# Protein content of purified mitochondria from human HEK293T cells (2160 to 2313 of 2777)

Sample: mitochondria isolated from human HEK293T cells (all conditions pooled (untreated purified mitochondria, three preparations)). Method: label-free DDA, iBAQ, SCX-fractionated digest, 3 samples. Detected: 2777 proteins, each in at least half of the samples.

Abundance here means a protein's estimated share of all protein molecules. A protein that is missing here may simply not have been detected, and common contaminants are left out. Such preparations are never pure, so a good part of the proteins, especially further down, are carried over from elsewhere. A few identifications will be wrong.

• RAB18 Ras-related protein Rab-18 [Q9NP72] [8.1 ppm, seen in 2 of 3, usual location: endoplasmic reticulum and Golgi]
• USO1 General vesicular transport factor p115 [O60763] [8 ppm, usual location: cytoplasm and cytosol]
• EOLA1/EOLA2 Protein EOLA1 [Q8TE69] [8 ppm, seen in 2 of 3]
• BABAM1 BRISC and BRCA1-A complex member 1 [Q9NWV8] [8 ppm, seen in 2 of 3, usual location: cytoplasm and nucleus]
• EIF2B3 Translation initiation factor eIF2B subunit gamma [Q9NR50] [8 ppm, seen in 2 of 3, usual location: cytoplasm and cytosol]
• MTERF2 Transcription termination factor 2, mitochondrial [Q49AM1] [8 ppm, seen in 2 of 3, usual location: mitochondrion]
• PSMG1 Proteasome assembly chaperone 1 [O95456] [8 ppm, seen in 2 of 3, usual location: cytoplasm and endoplasmic reticulum]
• EIF4G2 Eukaryotic translation initiation factor 4 gamma 2 [P78344] [8 ppm]
• ASPH Aspartyl/asparaginyl beta-hydroxylase [Q12797] [8 ppm, seen in 2 of 3, usual location: endoplasmic reticulum and sarcoplasmic reticulum membrane]
• LUC7L3 Luc7-like protein 3 [O95232] [8 ppm, seen in 2 of 3, usual location: nucleus]
• SLC25A44 Solute carrier family 25 member 44 [Q96H78] [7.9 ppm, usual location: mitochondrion]
• SNRPB2 U2 small nuclear ribonucleoprotein B'' [P08579] [7.9 ppm, seen in 2 of 3, usual location: nucleus]
• DAZAP1 DAZ-associated protein 1 [Q96EP5] [7.9 ppm, seen in 2 of 3, usual location: cytoplasm and nucleus]
• ABHD14B Putative protein-lysine deacylase ABHD14B [Q96IU4] [7.9 ppm, seen in 2 of 3, usual location: cytoplasm and nucleus]
• ACADL Long-chain specific acyl-CoA dehydrogenase, mitochondrial [P28330] [7.9 ppm, usual location: mitochondrion]
• SFXN5 Sideroflexin-5 [Q8TD22] [7.8 ppm, seen in 2 of 3, usual location: mitochondrion]
• EXOC7 Exocyst complex component 7 [Q9UPT5] [7.8 ppm, seen in 2 of 3, usual location: cytoplasm and cytosol]
• GTPBP1 GTP-binding protein 1 [O00178] [7.8 ppm, seen in 2 of 3, usual location: cytoplasm]
• TMEM30A Cell cycle control protein 50A [Q9NV96] [7.7 ppm, usual location: membrane and cell membrane]
• STXBP1 Syntaxin-binding protein 1 [P61764] [7.7 ppm, usual location: cytoplasm and cytosol]
• ARFGAP1 ADP-ribosylation factor GTPase-activating protein 1 [Q8N6T3] [7.6 ppm, seen in 2 of 3, usual location: cytoplasm and Golgi]
• TMX2 Thioredoxin-related transmembrane protein 2 [Q9Y320] [7.6 ppm, seen in 2 of 3, usual location: endoplasmic reticulum and mitochondrion]
• SRP54 Signal recognition particle subunit SRP54 [P61011] [7.6 ppm, usual location: nucleus and cytoplasm]
• HGS Hepatocyte growth factor-regulated tyrosine kinase substrate [O14964] [7.6 ppm, seen in 2 of 3, usual location: cytoplasm and early endosome membrane]
• STK24 Serine/threonine-protein kinase 24 [Q9Y6E0] [7.6 ppm, seen in 2 of 3, usual location: cytoplasm and nucleus]
• SERAC1 Protein SERAC1 [Q96JX3] [7.6 ppm, usual location: mitochondrion and endoplasmic reticulum]
• LARP1 La-related protein 1 [Q6PKG0] [7.5 ppm, seen in 2 of 3, usual location: cytoplasm and cytoplasmic granule]
• SRC Proto-oncogene tyrosine-protein kinase Src [P12931] [7.5 ppm, usual location: cell membrane and mitochondrion]
• PRPSAP1 Phosphoribosyl pyrophosphate synthase-associated protein 1 [Q14558] [7.5 ppm, seen in 2 of 3]
• DSP Desmoplakin [P15924] [7.4 ppm, seen in 2 of 3, usual location: cell junction and desmosome]
• HYCC1 Hyccin [Q9BYI3] [7.4 ppm, seen in 2 of 3, usual location: cytoplasm and cytosol]
• PALM2AKAP2 PALM2-AKAP2 fusion protein [Q9Y2D5] [7.4 ppm, usual location: apical cell membrane]
• ZW10 Centromere/kinetochore protein zw10 homolog [O43264] [7.4 ppm, usual location: cytoplasm and endoplasmic reticulum]
• PLCB3 1-phosphatidylinositol 4,5-bisphosphate phosphodiesterase beta-3 [Q01970] [7.4 ppm, usual location: cytoplasm and membrane]
• SRPK1 SRSF protein kinase 1 [Q96SB4] [7.4 ppm, usual location: cytoplasm and nucleus]
• UTRN Utrophin [P46939] [7.4 ppm, usual location: postsynaptic cell membrane and cytoplasm]
• USP30 Ubiquitin carboxyl-terminal hydrolase 30 [Q70CQ3] [7.4 ppm, seen in 2 of 3, usual location: mitochondrion]
• EIF2B1 Translation initiation factor eIF2B subunit alpha [Q14232] [7.4 ppm, usual location: cytoplasm and cytosol]
• PPP3CA/PPP3CB Protein phosphatase 3 catalytic subunit alpha [Q08209] [7.4 ppm, usual location: cytoplasm and cell membrane]
• EFTUD2 116 kDa U5 small nuclear ribonucleoprotein component [Q15029] [7.4 ppm, usual location: nucleus]
• CRIP2 Cysteine-rich protein 2 [P52943] [7.3 ppm, seen in 2 of 3]
• CHMP6 Charged multivesicular body protein 6 [Q96FZ7] [7.3 ppm, seen in 2 of 3, usual location: endomembrane system and endosome membrane]
• HLA-C HLA class I histocompatibility antigen, C alpha chain [P10321] [7.3 ppm, seen in 2 of 3, usual location: cell membrane and endoplasmic reticulum]
• MCM7 DNA replication licensing factor MCM7 [P33993] [7.3 ppm, usual location: nucleus and chromosome]
• ELP1 Elongator complex protein 1 [O95163] [7.3 ppm, usual location: cytoplasm and nucleus]
• RAB4A Ras-related protein Rab-4A [P20338] [7.3 ppm, seen in 2 of 3, usual location: membrane and cytoplasm]
• BCAT1 Branched-chain-amino-acid aminotransferase, cytosolic [P54687] [7.3 ppm, seen in 2 of 3, usual location: cytoplasm]
• PRKAG1 5'-AMP-activated protein kinase subunit gamma-1 [P54619] [7.3 ppm]
• TOP3A DNA topoisomerase 3-alpha [Q13472] [7.3 ppm, usual location: mitochondrion]
• NCAPD2 Condensin complex subunit 1 [Q15021] [7.2 ppm, usual location: nucleus and cytoplasm]
• HDGF Hepatoma-derived growth factor [P51858] [7.2 ppm, usual location: nucleus and cytoplasm]
• CAMKV CaM kinase-like vesicle-associated protein [Q8NCB2] [7.2 ppm, seen in 2 of 3, usual location: cell membrane and cytoplasmic vesicle membrane]
• PRKDC DNA-dependent protein kinase catalytic subunit [P78527] [7.1 ppm, usual location: nucleus and nucleolus]
• GSK3A Glycogen synthase kinase-3 alpha [P49840] [7.1 ppm, seen in 2 of 3]
• MOGS Mannosyl-oligosaccharide glucosidase [Q13724] [7.1 ppm, usual location: endoplasmic reticulum]
• HNRNPR Heterogeneous nuclear ribonucleoprotein R [O43390] [7.1 ppm, seen in 2 of 3, usual location: nucleus and microsome]
• GNAQ Guanine nucleotide-binding protein G(q) subunit alpha [P50148] [7 ppm, usual location: cell membrane and Golgi]
• DNM2 Dynamin-2 [P50570] [7 ppm, seen in 2 of 3, usual location: cytoplasm and cytoskeleton]
• TP53 Cellular tumor antigen p53 [P04637] [7 ppm, seen in 2 of 3, usual location: cytoplasm and nucleus]
• TMEM143 Transmembrane protein 143 [Q96AN5] [6.9 ppm, usual location: membrane]
• DAD1 Dolichyl-diphosphooligosaccharide--protein glycosyltransferase subunit DAD1 [P61803] [6.9 ppm, seen in 2 of 3, usual location: endoplasmic reticulum]
• DHRS7B Dehydrogenase/reductase SDR family member 7B [Q6IAN0] [6.9 ppm, seen in 2 of 3, usual location: endoplasmic reticulum]
• AP3B1 AP-3 complex subunit beta-1 [O00203] [6.9 ppm, usual location: cytoplasmic vesicle and clathrin-coated vesicle membrane]
• PDXK Pyridoxal kinase [O00764] [6.9 ppm, seen in 2 of 3, usual location: cytoplasm and cytosol]
• COPG1 Coatomer subunit gamma-1 [Q9Y678] [6.9 ppm, usual location: cytoplasm and Golgi]
• RPAP3 RNA polymerase II-associated protein 3 [Q9H6T3] [6.8 ppm, seen in 2 of 3]
• SMS Spermine synthase [P52788] [6.8 ppm, seen in 2 of 3]
• TXLNG Gamma-taxilin [Q9NUQ3] [6.8 ppm, seen in 2 of 3, usual location: nucleus and cytoplasm]
• PFKL ATP-dependent 6-phosphofructokinase, liver type [P17858] [6.8 ppm, usual location: cytoplasm]
• ESYT2 Extended synaptotagmin-2 [A0FGR8] [6.8 ppm, usual location: cell membrane and endoplasmic reticulum]
• CRK Adapter molecule crk [P46108] [6.8 ppm, seen in 2 of 3, usual location: cytoplasm and cell membrane]
• RANBP3 Ran-binding protein 3 [Q9H6Z4] [6.8 ppm, usual location: cytoplasm and nucleus]
• ATP23 Mitochondrial inner membrane protease ATP23 homolog [Q9Y6H3] [6.8 ppm, seen in 2 of 3]
• RELA Transcription factor p65 [Q04206] [6.7 ppm, seen in 2 of 3, usual location: nucleus and cytoplasm]
• PPFIA1 Liprin-alpha-1 [Q13136] [6.7 ppm, usual location: cytoplasm and cell cortex]
• LTV1 Protein LTV1 homolog [Q96GA3] [6.7 ppm, seen in 2 of 3, usual location: cytoplasm]
• MLST8 Target of rapamycin complex subunit LST8 [Q9BVC4] [6.7 ppm, seen in 2 of 3, usual location: lysosome and cytoplasm]
• UAP1 UDP-N-acetylhexosamine pyrophosphorylase [Q16222] [6.7 ppm, usual location: cytoplasm and cytosol]
• PGM3 Phosphoacetylglucosamine mutase [O95394] [6.7 ppm]
• CNNM3 Metal transporter CNNM3 [Q8NE01] [6.7 ppm, usual location: cell membrane]
• UNC45A Protein unc-45 homolog A [Q9H3U1] [6.7 ppm, usual location: cytoplasm and perinuclear region]
• TPBG Trophoblast glycoprotein [Q13641] [6.7 ppm, seen in 2 of 3, usual location: cell membrane]
• CCDC6 Coiled-coil domain-containing protein 6 [Q16204] [6.6 ppm, seen in 2 of 3, usual location: cytoplasm and cytoskeleton]
• KPNA4 Importin subunit alpha-3 [O00629] [6.6 ppm, seen in 2 of 3, usual location: cytoplasm and nucleus]
• IQGAP3 Ras GTPase-activating-like protein IQGAP3 [Q86VI3] [6.6 ppm]
• ACSS3 Acyl-CoA synthetase short-chain family member 3, mitochondrial [Q9H6R3] [6.6 ppm, usual location: mitochondrion]
• NDRG3 Protein NDRG3 [Q9UGV2] [6.6 ppm, seen in 2 of 3]
• PPME1 Protein phosphatase methylesterase 1 [Q9Y570] [6.6 ppm, seen in 2 of 3]
• PBK Lymphokine-activated killer T-cell-originated protein kinase [Q96KB5] [6.6 ppm, seen in 2 of 3]
• PKP2 Plakophilin-2 [Q99959] [6.5 ppm, seen in 2 of 3, usual location: nucleus and cell junction]
• SF3B1 Splicing factor 3B subunit 1 [O75533] [6.5 ppm, seen in 2 of 3, usual location: nucleus]
• STX8 Syntaxin-8 [Q9UNK0] [6.5 ppm, usual location: membrane]
• BCL2L12 Bcl-2-like protein 12 [Q9HB09] [6.5 ppm, seen in 2 of 3]
• ADCK1 AarF domain-containing protein kinase 1 [Q86TW2] [6.5 ppm, usual location: mitochondrion]
• SQSTM1 Sequestosome-1 [Q13501] [6.5 ppm, seen in 2 of 3, usual location: cytoplasmic vesicle and autophagosome]
• DDAH2 Putative hydrolase DDAH2 [O95865] [6.5 ppm, usual location: cytoplasm and mitochondrion]
• WASHC2C WASH complex subunit 2C [Q9Y4E1] [6.5 ppm, seen in 2 of 3, usual location: early endosome membrane and cell membrane]
• OXSR1 Serine/threonine-protein kinase OSR1 [O95747] [6.5 ppm, seen in 2 of 3, usual location: cytoplasm]
• PYGB Glycogen phosphorylase, brain form [P11216] [6.5 ppm, seen in 2 of 3]
• ROCK2 Rho-associated protein kinase 2 [O75116] [6.5 ppm, usual location: cytoplasm and cell membrane]
• TOLLIP Toll-interacting protein [Q9H0E2] [6.4 ppm, seen in 2 of 3, usual location: cytoplasm and endosome]
• PIK3R2 Phosphatidylinositol 3-kinase regulatory subunit beta [O00459] [6.4 ppm, seen in 2 of 3]
• MTFR2 Mitochondrial fission regulator 2 [Q6P444] [6.4 ppm, usual location: mitochondrion]
• ZPR1 Zinc finger protein ZPR1 [O75312] [6.3 ppm, usual location: nucleus and nucleolus]
• PAG1 Phosphoprotein associated with glycosphingolipid-enriched microdomains 1 [Q9NWQ8] [6.3 ppm, seen in 2 of 3, usual location: cell membrane]
• PROCR Endothelial protein C receptor [Q9UNN8] [6.3 ppm, seen in 2 of 3, usual location: membrane]
• MAPK3 Mitogen-activated protein kinase 3 [P27361] [6.3 ppm, seen in 2 of 3, usual location: cytoplasm and nucleus]
• HSPBP1 Hsp70-binding protein 1 [Q9NZL4] [6.3 ppm, seen in 2 of 3]
• IPO9 Importin-9 [Q96P70] [6.2 ppm, usual location: cytoplasm and nucleus]
• MACROH2A1 Core histone macro-H2A.1 [O75367] [6.2 ppm, seen in 2 of 3, usual location: nucleus and chromosome]
• MBLAC2 Acyl-coenzyme A thioesterase MBLAC2 [Q68D91] [6.2 ppm, usual location: endoplasmic reticulum and cell membrane]
• CDC42EP4 Cdc42 effector protein 4 [Q9H3Q1] [6.2 ppm, usual location: endomembrane system and cytoplasm]
• UBE2O (E3-independent) E2 ubiquitin-conjugating enzyme [Q9C0C9] [6.2 ppm, seen in 2 of 3, usual location: cytoplasm and nucleus]
• M6PR Cation-dependent mannose-6-phosphate receptor [P20645] [6.1 ppm, seen in 2 of 3, usual location: lysosome]
• CAMK2D Calcium/calmodulin-dependent protein kinase type II subunit delta [Q13557] [6.1 ppm, seen in 2 of 3, usual location: cell membrane and sarcolemma]
• ABCF2 ATP-binding cassette sub-family F member 2 [Q9UG63] [6.1 ppm, seen in 2 of 3]
• PRRC1 Protein PRRC1 [Q96M27] [6 ppm, seen in 2 of 3, usual location: Golgi and cytoplasm]
• GJA1 Gap junction alpha-1 protein [P17302] [6 ppm, seen in 2 of 3, usual location: cell membrane and cell junction]
• BLVRA Biliverdin reductase A [P53004] [6 ppm, seen in 2 of 3, usual location: cytoplasm and cytosol]
• DNAAF5 Dynein axonemal assembly factor 5 [Q86Y56] [6 ppm, usual location: cytoplasm and dynein axonemal particle]
• CDC123 Translation initiation factor eIF2 assembly protein [O75794] [5.9 ppm, seen in 2 of 3, usual location: cytoplasm]
• NAE1 NEDD8-activating enzyme E1 regulatory subunit [Q13564] [5.9 ppm, seen in 2 of 3, usual location: cell membrane]
• MAT2B Methionine adenosyltransferase 2 subunit beta [Q9NZL9] [5.9 ppm, seen in 2 of 3]
• OSBPL8 Oxysterol-binding protein-related protein 8 [Q9BZF1] [5.9 ppm, usual location: endoplasmic reticulum and nucleus]
• RO60 RNA-binding protein RO60 [P10155] [5.9 ppm, usual location: cytoplasm]
• RAB8B Ras-related protein Rab-8B [Q92930] [5.9 ppm, seen in 2 of 3, usual location: cell membrane and cytoplasmic vesicle]
• RPA1 Replication protein A 70 kDa DNA-binding subunit [P27694] [5.9 ppm, usual location: nucleus and pml body]
• TBCE Tubulin-specific chaperone E [Q15813] [5.9 ppm, seen in 2 of 3, usual location: cytoplasm and cytoskeleton]
• KLRG2 Killer cell lectin-like receptor subfamily G member 2 [A4D1S0] [5.8 ppm, seen in 2 of 3, usual location: membrane]
• ABI2 Abl interactor 2 [Q9NYB9] [5.8 ppm, usual location: cytoplasm and nucleus]
• LPCAT1 Lysophosphatidylcholine acyltransferase 1 [Q8NF37] [5.8 ppm, seen in 2 of 3, usual location: endoplasmic reticulum and Golgi]
• CRLF3 Cytokine receptor-like factor 3 [Q8IUI8] [5.8 ppm, seen in 2 of 3, usual location: cytoplasm]
• HDDC3 Guanosine-3',5'-bis(diphosphate) 3'-pyrophosphohydrolase MESH1 [Q8N4P3] [5.8 ppm, seen in 2 of 3]
• TOR1AIP1 Torsin-1A-interacting protein 1 [Q5JTV8] [5.7 ppm, usual location: nucleus]
• STARD3NL STARD3 N-terminal-like protein [O95772] [5.7 ppm, seen in 2 of 3, usual location: late endosome membrane]
• P4HA1 Prolyl 4-hydroxylase subunit alpha-1 [P13674] [5.7 ppm, seen in 2 of 3, usual location: endoplasmic reticulum]
• MCM4 DNA replication licensing factor MCM4 [P33991] [5.7 ppm, usual location: nucleus and chromosome]
• SPCS3 Signal peptidase complex subunit 3 [P61009] [5.7 ppm, seen in 2 of 3, usual location: endoplasmic reticulum]
• EXOC4 Exocyst complex component 4 [Q96A65] [5.6 ppm, usual location: midbody and midbody ring]
• ISYNA1 Inositol-3-phosphate synthase 1 [Q9NPH2] [5.6 ppm, seen in 2 of 3, usual location: cytoplasm]
• PDCD2L Programmed cell death protein 2-like [Q9BRP1] [5.6 ppm, seen in 2 of 3]
• GAPVD1 GTPase-activating protein and VPS9 domain-containing protein 1 [Q14C86] [5.6 ppm, usual location: membrane and endosome]
• TMX3 Protein disulfide-isomerase TMX3 [Q96JJ7] [5.6 ppm, usual location: endoplasmic reticulum]
• SLC4A7 Sodium bicarbonate cotransporter 3 [Q9Y6M7] [5.6 ppm, seen in 2 of 3, usual location: basolateral cell membrane and apical cell membrane]
• TBC1D4 TBC1 domain family member 4 [O60343] [5.5 ppm, usual location: cytoplasm]
• SLC25A51/SLC25A52 Mitochondrial nicotinamide adenine dinucleotide transporter SLC25A51 [Q9H1U9] [5.5 ppm, usual location: mitochondrion]
• RAB32 Ras-related protein Rab-32 [Q13637] [5.5 ppm, seen in 2 of 3, usual location: mitochondrion and cytoplasmic vesicle]
• ABCC1 Multidrug resistance-associated protein 1 [P33527] [5.5 ppm, usual location: cell membrane and basolateral cell membrane]
• SCRN1 Secernin-1 [Q12765] [5.5 ppm, seen in 2 of 3, usual location: cytoplasm]
• MARK2 Serine/threonine-protein kinase MARK2 [Q7KZI7] [5.5 ppm, seen in 2 of 3, usual location: cell membrane and cytoplasm]
• GEMIN5 Gem-associated protein 5 [Q8TEQ6] [5.4 ppm, usual location: nucleus and nucleoplasm]
• STX5 Syntaxin-5 [Q13190] [5.4 ppm, seen in 2 of 3, usual location: endoplasmic reticulum and Golgi]
• SERPINB6 Serpin B6 [P35237] [5.4 ppm, seen in 2 of 3, usual location: cytoplasm]
• EDC4 Enhancer of mRNA-decapping protein 4 [Q6P2E9] [5.4 ppm, usual location: cytoplasm and p-body]